## WD repeat containing protein 2 (NCU03944) in Neurospora crassa

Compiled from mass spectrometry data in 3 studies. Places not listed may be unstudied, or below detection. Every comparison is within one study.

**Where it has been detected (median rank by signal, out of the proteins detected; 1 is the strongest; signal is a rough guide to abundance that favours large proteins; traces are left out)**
  mycelium [no. 320 of 3600 (1 study)]
  conidia [no. 570 of 3600 (1 study)]
  cultured cells [no. 590 of 3200 (2 studies, 580 to 600)]